## CARD8 – Caspase recruitment domain-containing protein 8 in Homo sapiens [Q9Y2G2]

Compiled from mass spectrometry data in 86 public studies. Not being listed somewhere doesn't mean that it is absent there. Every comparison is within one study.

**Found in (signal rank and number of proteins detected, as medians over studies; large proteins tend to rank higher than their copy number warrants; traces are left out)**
neutrophils	no. 1300 of 3900 (2 studies, 680 to 1900)
HL-60 cells	no. 2100 of 5900 (1 study)
HPAC cells	no. 2400 of 6100 (1 study)
MEG-01 cells	no. 2700 of 7300 (2 studies, 2500 to 2900)
naive T cells	no. 2400 of 5400 (1 study)
memory T cells	no. 2500 of 5500 (1 study)
kidney endothelial cells	no. 3400 of 8500 (1 study)
peripheral blood mononuclear cells	no. 2900 of 6100 (4 studies, 2200 to 3000)
SEM cells	no. 3400 of 8100 (1 study)
blood neutrophils	no. 2500 of 4200 (4 studies, 1100 to 2900)
blood outgrowth endothelial cells	no. 3500 of 8300 (1 study)
iPSC-derived microglia	no. 3200 of 6700 (2 studies, 2200 to 4200)
brain endothelial cells	no. 3600 of 8500 (1 study)
NB4 cells	no. 2800 of 4900 (2 studies, 1800 to 3800)
lung endothelial cells	no. 3700 of 8500 (1 study)
EOL-1 cells	no. 3100 of 5900 (1 study)
peripheral blood leukocytes	no. 2600 of 4100 (1 study)
cardiac endothelial cells	no. 3700 of 8400 (1 study)
bone marrow plasma cells	no. 3200 of 5900 (1 study)
pelvis	no. 3000 of 5400 (1 study)
induced regulatory T cells	no. 2400 of 3500 (1 study)
dermal microvascular endothelial cells	no. 3300 of 6500 (1 study)
KG-1a cells	no. 3200 of 6000 (1 study)
MV4-11 cells	no. 3400 of 6700 (5 studies, 2400 to 4500)
liver endothelial cells	no. 3900 of 8400 (1 study)
KBM-7 cells	no. 3700 of 7500 (1 study)
SK-N-BE(2) cells	no. 3700 of 7600 (1 study)
colon	no. 3000 of 4800 (1 study)
TEX cells	no. 3600 of 6800 (1 study)
melanoma	no. 3800 of 7300 (1 study)
CD4+CCR6+ T cells	no. 3200 of 5000 (1 study)
endothelial colony forming cells	no. 4100 of 8300 (1 study)
iPSC-derived macrophages	no. 4300 of 9100 (1 study)
pelvis bone marrow	no. 3400 of 5500 (1 study)
vertebra	no. 3500 of 5700 (1 study)
HUVEC	no. 4000 of 7500 (4 studies, 2400 to 4600)
umbilical vein endothelial cells	no. 3600 of 5900 (3 studies, 2200 to 3600)
vertebra bone marrow	no. 3500 of 5400 (1 study)
AML cells	no. 3600 of 5800 (2 studies, 3500 to 3700)
T cells	no. 3400 of 5100 (1 study)
OCI-AML2 cells	no. 3400 of 5200 (2 studies, 2900 to 3900)
MM1 cells	no. 3700 of 5900 (1 study)
mobilized peripheral blood CD34+ cells	no. 4400 of 8300 (1 study)
aortic endothelial cells	no. 4500 of 8600 (1 study)
HEL92.1.7 cells	no. 3700 of 5800 (1 study)
NALM-6 cells	no. 4400 of 8100 (1 study)
leukemic stem/progenitor cells	no. 4300 of 7800 (1 study)
KG-1 cells	no. 3800 of 6000 (1 study)
CD34+ hematopoietic stem/progenitor cells	no. 4100 of 7000 (1 study)
THP-1 macrophages	no. 3900 of 6300 (2 studies, 3500 to 4400)
SET-2 cells	no. 3800 of 5900 (1 study)
RS4;11 cells	no. 3800 of 5800 (1 study)
Kasumi-1 cells	no. 3900 of 5900 (1 study)
A549 cells	no. 4300 of 7100 (2 studies, 3900 to 4800)
fibroblasts	no. 4400 of 7300 (1 study)
liver sinusoidal endothelial cells	no. 4300 of 6800 (1 study)
NCI-H929 cells	no. 4800 of 8500 (1 study)
synovial membrane	no. 4400 of 7000 (1 study)
fibroblasts (Homo sapiens with Murine respirovirus)	no. 4500 of 7300 (1 study)
THP-1 cells	no. 4200 of 6100 (7 studies, 2700 to 4500)
MM6 cells	no. 4100 of 5900 (1 study)
THP-1 macrophages (Homo sapiens with Vaccinia virus)	no. 4700 of 7200 (1 study)
MOLM-13 cells	no. 4900 of 7600 (2 studies, 3500 to 6300)
lymphoma cell lines	no. 5400 of 9100 (1 study)
placenta barrier model	no. 4800 of 7000 (1 study)
mesenchymal stem cells	no. 5100 of 7500 (1 study)
Jurkat cells	no. 5400 of 7700 (1 study)
SK-MEL-28 cells	no. 6400 of 11000 (1 study)
lentoid bodies	no. 5800 of 8700 (1 study)
head and neck squamous cell carcinoma tumor	no. 6300 of 9200 (1 study)
1321N1 cells	no. 7500 of 11000 (1 study)

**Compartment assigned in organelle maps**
cytosol, including cytoskeleton	NCI-H322 cells
cytosol	HEK293 cells

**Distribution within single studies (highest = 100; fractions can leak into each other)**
haematopoietic and lymphoid cancer cell lines 100, thyroid cancer cells 36, liver cancer cell lines 28, lung cancer cell lines 26, down to large intestine cancer cell lines 18
LCC2 cells 100, MCF7 cells 74, HCC1187 cells 69, BT-549 cells 66, down to SK-BR-3 cells 37
MDA-MB-453 cells 100, HCC1937 cells 61, BT-549 cells 59, HCC1599 cells 59, down to SUM185PE cells 39
MV4-11 cells 100, EOL-1 cells 93, KG-1a cells 87, MOLM-13 cells 70, down to U-937 cells 15
TALL-104 cells 100, COG-LL-355h cells 97, MHH-CALL-4 cells 96, KOPN-8 cells 91, down to COG-LL-317 cells 24
HPAC cells 100, MIA PaCa-2 cells 12, SW1990 cells 6, PANC-1 cells 1

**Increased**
human A431 epidermoid carcinoma cells; gefitinib (48 h) vs untreated, both with control siRNA: 1.4× (n=3)
embryoid bodies differentiated from human HS980 embryonic stem cells vs human HS980 embryonic stem cells; embryoid body differentiation vs undifferentiated stem cells: 1.4× (n=3)
H9 human embryonic stem cells differentiating into induced neurons by NGN2 induction; day 1 vs day 0 of neuronal differentiation: 1.4× (n=2)
H9 human embryonic stem cells differentiating into induced neurons by NGN2 induction; day 2 vs day 0 of neuronal differentiation: 1.6× (n=2)
H9 human embryonic stem cells differentiating into induced neurons by NGN2 induction; day 4 vs day 0 of neuronal differentiation: 1.9× (n=2)
H9 human embryonic stem cells differentiating into induced neurons by NGN2 induction; day 6 vs day 0 of neuronal differentiation: 2.4× (n=2); this study has 3 more such comparisons
human MCF7 breast cancer cells; long-term estrogen-deprived (LTED) cells in their own estrogen-free medium vs parental cells in normal medium: quantified only in LTED (n=3)
human ReNcell neural stem cells differentiated into neurons; day 8 vs day 0 of neuronal induction, 2D culture: 1.8× (n=2)
human ReNcell neural stem cells differentiated into neurons; day 18 vs day 0 of neuronal induction, 2D culture: 1.9× (n=2)
human ReNcell neural stem cells differentiated into neurons; day 8 vs day 0 of neuronal induction, 3D culture: 1.4× (n=2)
human U1 promonocytic cells latently infected with HIV-1; DON vs untreated: 1.3× (n=3)
human U1 promonocytic cells latently infected with HIV-1; DON plus prostratin vs untreated: 1.5× (n=3)

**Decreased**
primary B cells isolated from human peripheral blood and cultured; EBV infection (2 days) vs uninfected: 1.5× (n=3)
primary B cells isolated from human peripheral blood and cultured; EBV infection (4 days) vs uninfected: 1.8× (n=3)
primary B cells isolated from human peripheral blood and cultured; EBV infection (7 days) vs uninfected: 1.8× (n=3)
primary B cells isolated from human peripheral blood and cultured; EBV infection (14 days) vs uninfected: 1.9× (n=3)
primary B cells isolated from human peripheral blood and cultured; EBV infection (28 days) vs uninfected: 2× (n=3)
human induced pluripotent stem cells 201B7 vs human dermal fibroblasts HDF1388 in culture; iPSC 201B7 vs parental dermal fibroblasts: 1.9× (n=3)
human MCF-7 breast cancer cells FACS-sorted from 3D spheroids; co-culture with neural progenitor cells vs spheroids alone: 1.5× (n=4)
human PSN1 pancreatic cancer cells; JNJ-64619178 plus indisulam (96 h) vs DMSO: 2.2× (n=8)
human THP-1 cells; Semliki Forest virus infection vs mock: quantified only in mock (n=4)

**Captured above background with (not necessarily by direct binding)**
streptavidin pull-downs of biotinylated proteins from human HEK293 DPP9 knockout Flp-In T-REx cells; HA-miniTurboID-DPP9 pull-down vs DPP9 knockout cells without bait: quantified only in mTB-DPP9 bait (n=3)
streptavidin pull-downs of biotinylated proteins from human HEK293 DPP9 knockout Flp-In T-REx cells; HA-miniTurboID-DPP9 S730A pull-down vs cells without bait, both with thapsigargin: quantified only in mTB-DPP9 S730A bait (n=2)

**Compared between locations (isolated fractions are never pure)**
Homo sapiens CD4+ T cells; nucleus vs cytosol, resting cells: 3.8× lower (n=3)
Homo sapiens CD4+ T cells; membrane/organelle fraction vs cytosol, resting cells: 3.3× lower (n=3)
Homo sapiens; HUVECs vs iPSCs: 11× higher (n=3)
Homo sapiens; skull vs pelvis: 1.7× lower (n=15)